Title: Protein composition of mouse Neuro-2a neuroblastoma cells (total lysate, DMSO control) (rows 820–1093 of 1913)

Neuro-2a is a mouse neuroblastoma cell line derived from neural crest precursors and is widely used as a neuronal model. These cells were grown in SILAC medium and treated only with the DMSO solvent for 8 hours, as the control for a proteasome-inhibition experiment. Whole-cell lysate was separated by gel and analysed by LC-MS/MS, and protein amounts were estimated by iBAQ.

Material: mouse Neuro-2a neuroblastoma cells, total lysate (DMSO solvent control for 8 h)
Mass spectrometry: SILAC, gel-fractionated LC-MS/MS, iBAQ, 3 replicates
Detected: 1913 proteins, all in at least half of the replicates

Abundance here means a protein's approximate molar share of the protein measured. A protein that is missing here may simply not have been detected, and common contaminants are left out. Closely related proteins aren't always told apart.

Tubulin beta-4A chain (Tubb4a) [Q9D6F9]: 87 ppm, detected in 2 of 3; Cytochrome c oxidase subunit 1 (Mtco1) [P00397]: 87 ppm, detected in 2 of 3; Adenylosuccinate synthetase isozyme 2 (Adss2) [P46664]: 87 ppm; PRA1 family protein 2 (Praf2) [Q9JIG8]: 87 ppm; ADP-ribosylation factor-like protein 8A (Arl8a) [Q8VEH3]: 87 ppm; Large ribosomal subunit protein uL30-like 1 (Rpl7l1) [Q9D8M4]: 87 ppm; GTP-binding protein 4 (Gtpbp4) [Q99ME9]: 87 ppm; H/ACA ribonucleoprotein complex subunit 3 (Nop10) [Q9CQS2]: 86 ppm; Ceramide synthase 2 (Cers2) [Q924Z4]: 86 ppm; Peroxiredoxin-5, mitochondrial (Prdx5) [P99029]: 86 ppm; Tubulin--tyrosine ligase-like protein 12 (Ttll12) [Q3UDE2]: 85 ppm; U1 small nuclear ribonucleoprotein 70 kDa (Snrnp70) [Q62376]: 85 ppm; Heterogeneous nuclear ribonucleoprotein Q (Syncrip) [Q7TMK9]: 85 ppm; Translation initiation factor eIF2B subunit delta (Eif2b4) [Q61749]: 85 ppm, detected in 2 of 3; BAG family molecular chaperone regulator 2 (Bag2) [Q91YN9]: 85 ppm; Hexokinase-1 (Hk1) [P17710]: 85 ppm; Anamorsin (Ciapin1) [Q8WTY4]: 84 ppm; Sepiapterin reductase (Spr) [Q64105]: 83 ppm; Monocarboxylate transporter 1 (Slc16a1) [P53986]: 83 ppm; Poly(U)-binding-splicing factor PUF60 (Puf60) [Q3UEB3]: 83 ppm; Isocitrate dehydrogenase [NADP] cytoplasmic (Idh1) [O88844]: 83 ppm; BUB3-interacting and GLEBS motif-containing protein ZNF207 (Znf207) [Q9JMD0]: 83 ppm; Dihydrolipoyl dehydrogenase, mitochondrial (Dld) [O08749]: 83 ppm; Eukaryotic translation initiation factor 3 subunit B (Eif3b) [Q8JZQ9]: 83 ppm; RNA-binding protein FXR1 (Fxr1) [Q61584]: 82 ppm.
Transferrin receptor protein 1 (Tfrc) [Q62351]: 82 ppm; ATP-dependent RNA helicase DDX1 (Ddx1) [Q91VR5]: 81 ppm; Ubiquinone biosynthesis protein COQ9, mitochondrial (Coq9) [Q8K1Z0]: 81 ppm; DNA-directed RNA polymerases I, II, and III subunit RPABC3 (Polr2h) [Q923G2]: 81 ppm; NAD-dependent malic enzyme, mitochondrial (Me2) [Q99KE1]: 81 ppm; Poly [ADP-ribose] polymerase 1 (Parp1) [P11103]: 81 ppm; Synaptogyrin-3 (Syngr3) [Q8R191]: 81 ppm; Integral membrane protein 2C (Itm2c) [Q91VK4]: 81 ppm; Glutamate--cysteine ligase regulatory subunit (Gclm) [O09172]: 80 ppm; Mitochondrial-processing peptidase subunit beta (Pmpcb) [Q9CXT8]: 80 ppm; Signal recognition particle 9 kDa protein (Srp9) [P49962]: 80 ppm, detected in 2 of 3; Eukaryotic translation initiation factor 3 subunit C (Eif3c) [Q8R1B4]: 79 ppm; BolA-like protein 2 (Bola2) [Q8BGS2]: 79 ppm; 26S proteasome regulatory subunit 6A (Psmc3) [O88685]: 79 ppm; Adenosine 5'-monophosphoramidase HINT2 (Hint2) [Q9D0S9]: 79 ppm; Mitochondrial glutamate carrier 1 (Slc25a22) [Q9D6M3]: 78 ppm; m7GpppX diphosphatase (Dcps) [Q9DAR7]: 78 ppm; Vacuolar protein sorting-associated protein 35 (Vps35) [Q9EQH3]: 78 ppm; Outer mitochondrial transmembrane helix translocase (Atad1) [Q9D5T0]: 78 ppm; 26S proteasome non-ATPase regulatory subunit 13 (Psmd13) [Q9WVJ2]: 78 ppm; Coronin-1C (Coro1c) [Q9WUM4]: 78 ppm; Tripeptidyl-peptidase 2 (Tpp2) [Q64514]: 78 ppm; Very-long-chain (3R)-3-hydroxyacyl-CoA dehydratase 3 (Hacd3) [Q8K2C9]: 78 ppm; U5 small nuclear ribonucleoprotein 200 kDa helicase (Snrnp200) [Q6P4T2]: 77 ppm; Cyclin-dependent kinase 4 (Cdk4) [P30285]: 77 ppm, detected in 2 of 3.
DNA replication licensing factor MCM2 (Mcm2) [P97310]: 77 ppm; V-type proton ATPase subunit F (Atp6v1f) [Q9D1K2]: 77 ppm; Phenylalanine--tRNA ligase alpha subunit (Farsa) [Q8C0C7]: 77 ppm; ATP-binding cassette sub-family E member 1 (Abce1) [P61222]: 77 ppm; 116 kDa U5 small nuclear ribonucleoprotein component (Eftud2) [O08810]: 77 ppm; Signal peptidase complex catalytic subunit SEC11A (Sec11a) [Q9R0P6]: 77 ppm; Surfeit locus protein 4 (Surf4) [Q64310]: 77 ppm; MKI67 FHA domain-interacting nucleolar phosphoprotein (Nifk) [Q91VE6]: 77 ppm; 26S proteasome regulatory subunit 4 (Psmc1) [P62192]: 77 ppm; Protein jagunal homolog 1 (Jagn1) [Q5XKN4]: 76 ppm; Heterogeneous nuclear ribonucleoprotein D-like (Hnrnpdl) [Q9Z130]: 76 ppm; Phosphatidylinositol-binding clathrin assembly protein (Picalm) [Q7M6Y3]: 76 ppm; V-type proton ATPase subunit D (Atp6v1d) [P57746]: 75 ppm; Metaxin-2 (Mtx2) [O88441]: 75 ppm; Actin-like protein 6A (Actl6a) [Q9Z2N8]: 75 ppm; PAT complex subunit CCDC47 (Ccdc47) [Q9D024]: 75 ppm; 3-mercaptopyruvate sulfurtransferase (Mpst) [Q99J99]: 75 ppm; 60S ribosome subunit biogenesis protein NIP7 homolog (Nip7) [Q9CXK8]: 75 ppm; Protein dpy-30 homolog (Dpy30) [Q99LT0]: 75 ppm; Splicing factor 3B subunit 3 (Sf3b3) [Q921M3]: 74 ppm; 3-hydroxyisobutyrate dehydrogenase, mitochondrial (Hibadh) [Q99L13]: 74 ppm; Thioredoxin reductase 1, cytoplasmic (Txnrd1) [Q9JMH6]: 74 ppm; 26S proteasome non-ATPase regulatory subunit 5 (Psmd5) [Q8BJY1]: 74 ppm; Proteasome subunit beta type-8 (Psmb8) [P28063]: 74 ppm; Protein mago nashi homolog (Magoh/Magohb) [P61327]: 74 ppm.
RuvB-like 2 (Ruvbl2) [Q9WTM5]: 74 ppm; ATP-dependent 6-phosphofructokinase, muscle type (Pfkm) [P47857]: 74 ppm; 26S proteasome regulatory subunit 6B (Psmc4) [P54775]: 74 ppm; Acidic leucine-rich nuclear phosphoprotein 32 family member A (Anp32a/Anp32c) [O35381]: 74 ppm; ATPase inhibitor, mitochondrial (Atp5if1) [O35143]: 74 ppm, detected in 2 of 3; Myeloid-associated differentiation marker (Myadm) [O35682]: 74 ppm, detected in 2 of 3; Trifunctional enzyme subunit beta, mitochondrial (Hadhb) [Q99JY0]: 74 ppm; Very-long-chain enoyl-CoA reductase (Tecr) [Q9CY27]: 74 ppm; Splicing factor 3A subunit 3 (Sf3a3) [Q9D554]: 73 ppm; ELAV-like protein 2 (Elavl2) [Q60899]: 73 ppm, detected in 2 of 3; Beta-centractin (Actr1b) [Q8R5C5]: 73 ppm; Tubulin beta-6 chain (Tubb6) [Q922F4]: 73 ppm; Transcription elongation factor A protein 1 (Tcea1) [P10711]: 73 ppm; Filamin-C (Flnc) [Q8VHX6]: 73 ppm; COP9 signalosome complex subunit 7a (Cops7a) [Q9CZ04]: 73 ppm; Splicing factor 1 (Sf1) [Q64213]: 72 ppm, detected in 2 of 3; Probable ATP-dependent RNA helicase DDX17 (Ddx17) [Q501J6]: 72 ppm; Obg-like ATPase 1 (Ola1) [Q9CZ30]: 72 ppm; Glutamine amidotransferase-like class 1 domain-containing protein 3, mitochondrial (Gatd3) [Q9D172]: 72 ppm; Hexokinase-2 (Hk2) [O08528]: 71 ppm; Guanine nucleotide-binding protein G(i) subunit alpha-2 (Gnai2/Gnai1) [P08752]: 71 ppm; Talin-1 (Tln1) [P26039]: 71 ppm; DNA replication licensing factor MCM6 (Mcm6) [P97311]: 71 ppm; Eukaryotic translation initiation factor 2A (Eif2a) [Q8BJW6]: 71 ppm; Gelsolin (Gsn) [P13020]: 71 ppm.
Sphingosine-1-phosphate lyase 1 (Sgpl1) [Q8R0X7]: 71 ppm; U3 small nucleolar ribonucleoprotein protein IMP3 (Imp3) [Q921Y2]: 71 ppm; Ubiquitin carboxyl-terminal hydrolase 5 (Usp5) [P56399]: 71 ppm; Alpha-actinin-4 (Actn4) [P57780]: 70 ppm; Src substrate cortactin (Cttn) [Q60598]: 70 ppm; RNA-binding protein 39 (Rbm39) [Q8VH51]: 70 ppm; Histone-binding protein RBBP4 (Rbbp4) [Q60972]: 70 ppm; NADH dehydrogenase [ubiquinone] 1 beta subcomplex subunit 1 (Ndufb1) [P0DN34]: 69 ppm, detected in 2 of 3; Transmembrane protein 126A (Tmem126a) [Q9D8Y1]: 69 ppm; Nucleoporin NUP35 (Nup35) [Q8R4R6]: 69 ppm; CDP-diacylglycerol--inositol 3-phosphatidyltransferase (Cdipt) [Q8VDP6]: 69 ppm; Mitotic checkpoint protein BUB3 (Bub3) [Q9WVA3]: 69 ppm; cAMP-dependent protein kinase catalytic subunit alpha (Prkaca) [P05132]: 69 ppm; Integrin beta-1 (Itgb1) [P09055]: 69 ppm; Importin subunit alpha-3 (Kpna4) [O35343]: 68 ppm; Dolichol-phosphate mannosyltransferase subunit 1 (Dpm1) [O70152]: 68 ppm; Mitochondrial import receptor subunit TOM34 (Tomm34) [Q9CYG7]: 68 ppm; Procollagen galactosyltransferase 1 (Colgalt1) [Q8K297]: 67 ppm; Eukaryotic peptide chain release factor subunit 1 (Etf1) [Q8BWY3]: 67 ppm; Transformer-2 protein homolog alpha (Tra2a) [Q6PFR5]: 67 ppm; Guanine nucleotide-binding protein subunit alpha-13 (Gna13) [P27601]: 67 ppm; Large ribosomal subunit protein uL13m (Mrpl13) [Q9D1P0]: 67 ppm, detected in 2 of 3; COP9 signalosome complex subunit 3 (Cops3) [O88543]: 67 ppm; GDP-L-fucose synthase (Gfus) [P23591]: 67 ppm; Structural maintenance of chromosomes protein 3 (Smc3) [Q9CW03]: 67 ppm.
DnaJ homolog subfamily C member 7 (Dnajc7) [Q9QYI3]: 67 ppm; LETM1 domain-containing protein 1 (Letmd1) [Q924L1]: 66 ppm; Importin-5 (Ipo5) [Q8BKC5]: 66 ppm; N-alpha-acetyltransferase 50 (Naa50) [Q6PGB6]: 66 ppm, detected in 2 of 3; NudC domain-containing protein 2 (Nudcd2) [Q9CQ48]: 66 ppm; Transcription elongation factor SPT4-A (Supt4h1a/Supt4h1b) [P63271]: 66 ppm, detected in 2 of 3; Prolyl endopeptidase (Prep) [Q9QUR6]: 66 ppm; Isochorismatase domain-containing protein 1 (Isoc1) [Q91V64]: 66 ppm; Signal peptidase complex subunit 2 (Spcs2) [Q9CYN2]: 65 ppm; Neuromodulin (Gap43) [P06837]: 65 ppm; Profilin-2 (Pfn2) [Q9JJV2]: 65 ppm, detected in 2 of 3; Phenylalanine--tRNA ligase beta subunit (Farsb) [Q9WUA2]: 65 ppm; ATPase family gene 2 protein homolog A (Afg2a) [Q3UMC0]: 65 ppm; BAG family molecular chaperone regulator 3 (Bag3) [Q9JLV1]: 65 ppm; Inositol-3-phosphate synthase 1 (Isyna1) [Q9JHU9]: 64 ppm; Nucleosome assembly protein 1-like 4 (Nap1l4) [Q78ZA7]: 64 ppm, detected in 2 of 3; ADP-ribosylation factor 5 (Arf5) [P84084]: 64 ppm, detected in 2 of 3; Ubiquitin recognition factor in ER-associated degradation protein 1 (Ufd1) [P70362]: 64 ppm, detected in 2 of 3; Splicing factor 3B subunit 1 (Sf3b1) [Q99NB9]: 64 ppm; Cleavage and polyadenylation specificity factor subunit 6 (Cpsf6) [Q6NVF9]: 64 ppm; Sideroflexin-3 (Sfxn3) [Q91V61]: 64 ppm; CD9 antigen (Cd9) [P40240]: 64 ppm, detected in 2 of 3; Purine nucleoside phosphorylase (Pnp) [P23492]: 63 ppm; Cytochrome c oxidase subunit 7C, mitochondrial (Cox7c) [P17665]: 63 ppm, detected in 2 of 3; Twinfilin-1 (Twf1) [Q91YR1]: 63 ppm.
Ras-related protein Rab-5A (Rab5a) [Q9CQD1]: 63 ppm; Thioredoxin domain-containing protein 12 (Txndc12) [Q9CQU0]: 62 ppm, detected in 2 of 3; Large ribosomal subunit protein uL22m (Mrpl22) [Q8BU88]: 62 ppm; Sorting and assembly machinery component 50 homolog (Samm50) [Q8BGH2]: 61 ppm; Elongation factor 1-alpha 2 (Eef1a2) [P62631]: 61 ppm; Acyl-coenzyme A thioesterase 2, mitochondrial (Acot2/Acot1) [Q9QYR9]: 61 ppm; Prostaglandin G/H synthase 1 (Ptgs1) [P22437]: 61 ppm; Prenylcysteine oxidase 1-like (Pcyox1l) [Q8C7K6]: 61 ppm, detected in 2 of 3; Fatty acyl-CoA reductase 1 (Far1) [Q922J9]: 61 ppm; WD repeat-containing protein 5 (Wdr5) [P61965]: 61 ppm; Dihydrofolate reductase (Dhfr) [P00375]: 61 ppm; Large neutral amino acids transporter small subunit 1 (Slc7a5) [Q9Z127]: 61 ppm; Receptor expression-enhancing protein 5 (Reep5) [Q60870]: 61 ppm, detected in 2 of 3; Transducin beta-like protein 2 (Tbl2) [Q9R099]: 61 ppm; Pyridoxal kinase (Pdxk) [Q8K183]: 61 ppm; Erlin-2 (Erlin2) [Q8BFZ9]: 60 ppm; Lysophospholipase-like protein 1 (Lyplal1) [Q3UFF7]: 59 ppm; U6 snRNA-associated Sm-like protein LSm8 (Lsm8) [Q6ZWM4]: 59 ppm; Coatomer subunit epsilon (Cope) [O89079]: 59 ppm; Methionine adenosyltransferase 2 subunit beta (Mat2b) [Q99LB6]: 59 ppm; Mannosyl-oligosaccharide glucosidase (Mogs) [Q80UM7]: 59 ppm; COP9 signalosome complex subunit 4 (Cops4) [O88544]: 59 ppm; Aldo-keto reductase family 1 member A1 (Akr1a1) [Q9JII6]: 59 ppm; Active regulator of SIRT1 (Rps19bp1) [Q8C6B9]: 59 ppm; Tropomyosin alpha-1 chain (Tpm1/Tpm2) [P58771]: 59 ppm.
Multifunctional protein CAD (Cad) [B2RQC6]: 58 ppm; DnaJ homolog subfamily B member 12 (Dnajb12) [Q9QYI4]: 58 ppm; Ribosome-binding protein 1 (Rrbp1) [Q99PL5]: 58 ppm; Methionine--tRNA ligase, cytoplasmic (Mars1) [Q68FL6]: 58 ppm; Golgi to ER traffic protein 4 homolog (Get4) [Q9D1H7]: 58 ppm; Solute carrier family 25 member 33 (Slc25a33) [Q3TZX3]: 57 ppm; Vesicle-fusing ATPase (Nsf) [P46460]: 57 ppm; Secretory carrier-associated membrane protein 1 (Scamp1) [Q8K021]: 57 ppm; Succinate dehydrogenase [ubiquinone] iron-sulfur subunit, mitochondrial (Sdhb) [Q9CQA3]: 57 ppm; RNA cytosine C(5)-methyltransferase NSUN2 (Nsun2) [Q1HFZ0]: 57 ppm; Peptidyl-prolyl cis-trans isomerase FKBP11 (Fkbp11) [Q9D1M7]: 57 ppm; Pyridoxal phosphate homeostasis protein (Plpbp) [Q9Z2Y8]: 57 ppm; Endoplasmic reticulum metallopeptidase 1 (Ermp1) [Q3UVK0]: 56 ppm; Protein Niban 1 (Niban1) [Q3UW53]: 56 ppm; Protein MIX23 (Mix23) [Q8R3Q6]: 56 ppm, detected in 2 of 3; AP-1 complex subunit sigma-2 (Ap1s2) [Q9DB50]: 56 ppm; G-rich sequence factor 1 (Grsf1) [Q8C5Q4]: 56 ppm; Copper transport protein ATOX1 (Atox1) [O08997]: 56 ppm, detected in 2 of 3; Adipocyte plasma membrane-associated protein (Apmap) [Q9D7N9]: 55 ppm; Large ribosomal subunit protein mL65 (Mrps30) [Q9D0G0]: 55 ppm; Ragulator complex protein LAMTOR2 (Lamtor2) [Q9JHS3]: 54 ppm; Prolyl 4-hydroxylase subunit alpha-1 (P4ha1) [Q60715]: 54 ppm; Probable rRNA-processing protein EBP2 (Ebna1bp2) [Q9D903]: 54 ppm; Neural cell adhesion molecule 1 (Ncam1) [P13595]: 54 ppm; DNA ligase 4 (Lig4) [Q8BTF7]: 54 ppm, detected in 2 of 3.
Ataxin-10 (Atxn10) [P28658]: 54 ppm; Golgi SNAP receptor complex member 2 (Gosr2) [O35166]: 54 ppm; 28S rRNA (cytosine-C(5))-methyltransferase (Nop2) [Q922K7]: 54 ppm; Ras-related protein Ral-B (Ralb) [Q9JIW9]: 54 ppm; Coatomer subunit delta (Arcn1) [Q5XJY5]: 54 ppm; Mitochondrial carrier homolog 1 (Mtch1) [Q791T5]: 54 ppm; Solute carrier family 2, facilitated glucose transporter member 3 (Slc2a3) [P32037]: 54 ppm, detected in 2 of 3; Small ribosomal subunit protein mS29 (Dap3) [Q9ER88]: 53 ppm; Protein kish-A (Tmem167a) [Q9CR64]: 53 ppm; Sorting nexin-12 (Snx12) [O70493]: 53 ppm; Ubiquitin carboxyl-terminal hydrolase 14 (Usp14) [Q9JMA1]: 53 ppm; Chronophin (Pdxp) [P60487]: 53 ppm; ATP-dependent RNA helicase DDX18 (Ddx18) [Q8K363]: 53 ppm; Caspase-3 (Casp3) [P70677]: 53 ppm; Ubiquitin carboxyl-terminal hydrolase isozyme L3 (Uchl3/Uchl4) [Q9JKB1]: 53 ppm; Large ribosomal subunit protein mL41 (Mrpl41) [Q9CQN7]: 52 ppm; FAS-associated factor 2 (Faf2) [Q3TDN2]: 52 ppm; Flap endonuclease 1 (Fen1) [P39749]: 52 ppm; FACT complex subunit SPT16 (Supt16h) [Q920B9]: 52 ppm; Putative hydrolase DDAH2 (Ddah2) [Q99LD8]: 52 ppm; Pre-mRNA-processing-splicing factor 8 (Prpf8) [Q99PV0]: 51 ppm; DnaJ homolog subfamily A member 3, mitochondrial (Dnaja3) [Q99M87]: 51 ppm; H-2 class I histocompatibility antigen, L-D alpha chain (H2-L/H2-D1) [P01897]: 51 ppm; Protein Dr1 (Dr1) [Q91WV0]: 51 ppm, detected in 2 of 3; DNA replication licensing factor MCM3 (Mcm3) [P25206]: 51 ppm.
Selenoprotein F (Selenof) [Q9ERR7]: 51 ppm; Pterin-4-alpha-carbinolamine dehydratase (Pcbd1) [P61458]: 51 ppm, detected in 2 of 3; Ribosome maturation protein SBDS (Sbds) [P70122]: 51 ppm; Actin-related protein 2/3 complex subunit 1B (Arpc1b) [Q9WV32]: 51 ppm; Glutathione hydrolase 7 (Ggt7) [Q99JP7]: 51 ppm; Growth hormone-inducible transmembrane protein (Ghitm) [Q91VC9]: 51 ppm, detected in 2 of 3; Y-box-binding protein 3 (Ybx3) [Q9JKB3]: 50 ppm, detected in 2 of 3; Myosin-10 (Myh10) [Q61879]: 50 ppm; Transmembrane protein 176B (Tmem176b) [Q9R1Q6]: 50 ppm; Costars family protein ABRACL (Abracl) [Q4KML4]: 50 ppm, detected in 2 of 3; Thioredoxin, mitochondrial (Txn2) [P97493]: 50 ppm; N-terminal Xaa-Pro-Lys N-methyltransferase 1 (Ntmt1) [Q8R2U4]: 50 ppm; Peptidyl-prolyl cis-trans isomerase D (Ppid) [Q9CR16]: 50 ppm; 26S proteasome non-ATPase regulatory subunit 12 (Psmd12) [Q9D8W5]: 50 ppm; AP-2 complex subunit beta (Ap2b1) [Q9DBG3]: 50 ppm; Small ribosomal subunit protein mS40 (Mrps18b) [Q99N84]: 49 ppm, detected in 2 of 3; THUMP domain-containing protein 1 (Thumpd1) [Q99J36]: 49 ppm; Importin-7 (Ipo7) [Q9EPL8]: 49 ppm; Beta-hexosaminidase subunit beta (Hexb) [P20060]: 49 ppm; RNA-binding protein with serine-rich domain 1 (Rnps1) [Q99M28]: 49 ppm; Lysosomal acid glucosylceramidase (Gba1) [P17439]: 49 ppm; NADH dehydrogenase [ubiquinone] 1 alpha subcomplex subunit 5 (Ndufa5) [Q9CPP6]: 49 ppm; eIF5-mimic protein 1 (Bzw2) [Q91VK1]: 49 ppm; NADH dehydrogenase [ubiquinone] 1 beta subcomplex subunit 5, mitochondrial (Ndufb5) [Q9CQH3]: 48 ppm; Ribonuclease inhibitor (Rnh1) [Q91VI7]: 48 ppm.
NAD(P) transhydrogenase, mitochondrial (Nnt) [Q61941]: 48 ppm; Elongation factor G, mitochondrial (Gfm1) [Q8K0D5]: 48 ppm; Cathepsin Z (Ctsz) [Q9WUU7]: 48 ppm; Small ribosomal subunit protein mS22 (Mrps22) [Q9CXW2]: 48 ppm; Ras suppressor protein 1 (Rsu1) [Q01730]: 47 ppm; Small ribosomal subunit protein mS27 (Mrps27) [Q8BK72]: 47 ppm; Translocation protein SEC63 homolog (Sec63) [Q8VHE0]: 47 ppm; Bcl-2-like protein 13 (Bcl2l13) [P59017]: 46 ppm; Peroxisomal membrane protein PMP34 (Slc25a17) [O70579]: 46 ppm; Presequence protease, mitochondrial (Pitrm1) [Q8K411]: 46 ppm; Maleylacetoacetate isomerase (Gstz1) [Q9WVL0]: 46 ppm, detected in 2 of 3; Probable ATP-dependent RNA helicase DDX47 (Ddx47) [Q9CWX9]: 46 ppm; Peroxisomal membrane protein PEX14 (Pex14) [Q9R0A0]: 45 ppm; LIM and SH3 domain protein 1 (Lasp1) [Q61792]: 45 ppm; GPI-anchor transamidase component PIGS (Pigs) [Q6PD26]: 45 ppm; Pinin (Pnn) [O35691]: 45 ppm; Dehydrogenase/reductase SDR family member 1 (Dhrs1) [Q99L04]: 45 ppm, detected in 2 of 3; Ras-related protein Rab-9A (Rab9a) [Q9R0M6]: 45 ppm; D-dopachrome decarboxylase (Ddt) [O35215]: 45 ppm, detected in 2 of 3; NADH dehydrogenase [ubiquinone] 1 alpha subcomplex subunit 13 (Ndufa13) [Q9ERS2]: 45 ppm; Prenylated Rab acceptor protein 1 (Rabac1) [Q9Z0S9]: 45 ppm; NADH dehydrogenase [ubiquinone] flavoprotein 1, mitochondrial (Ndufv1) [Q91YT0]: 45 ppm; ATP-dependent RNA helicase DDX39A (Ddx39a) [Q8VDW0]: 45 ppm; Myelin expression factor 2 (Myef2) [Q8C854]: 45 ppm.